S100A6 – Protein S100 in Macaca mulatta

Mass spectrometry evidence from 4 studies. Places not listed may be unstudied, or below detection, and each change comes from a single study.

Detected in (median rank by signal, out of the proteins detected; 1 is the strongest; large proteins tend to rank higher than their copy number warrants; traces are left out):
- spleen; rank 35 of 6400 (1 study)
- femoral artery; rank 33 of 3500 (1 study)
- thyroid gland; rank 42 of 5000 (1 study)
- ileocecum; rank 47 of 5300 (1 study)
- facial skin; rank 42 of 3400 (1 study)
- lung; rank 76 of 6200 (1 study)
- aortic arch; rank 68 of 4800 (1 study)
- fallopian tube; rank 86 of 6400 (1 study)
- duodenum; rank 83 of 5900 (1 study)
- femoral vein; rank 65 of 3300 (1 study)
- ovary; rank 95 of 4400 (1 study)
- pituitary gland; rank 130 of 7200 (1 study)
- carotid artery; rank 120 of 4500 (1 study)
- stomach; rank 170 of 6600 (1 study)
- uterus; rank 140 of 4800 (1 study)
- thymus; rank 180 of 6800 (1 study)
- cecum; rank 210 of 6500 (1 study)
- kidney; rank 330 of 5900 (1 study)
- heart; rank 250 of 3300 (1 study)
- liver; rank 410 of 4900 (1 study)
- adrenal gland; rank 530 of 7100 (1 study)
- hypothalamus; rank 560 of 6100 (1 study)
- pancreas; rank 550 of 5300 (1 study)
- cerebrospinal fluid; rank 390 of 750 (1 study)
- frontal pole; rank 1100 of 6000 (1 study)
- entorhinal cortex; rank 600 of 1300 (1 study)
- primary visual cortex; rank 750 of 1200 (1 study)
- skin of back; rank 2900 of 5300 (1 study)

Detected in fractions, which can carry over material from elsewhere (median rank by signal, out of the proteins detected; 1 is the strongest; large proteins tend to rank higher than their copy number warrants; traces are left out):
- amniotic fluid, depleted of abundant proteins; rank 360 of 1300 (1 study)

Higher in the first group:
- elderly (23-27 years) vs juvenile (3 years) — ovary of female rhesus macaques — 2.4-fold (n=4)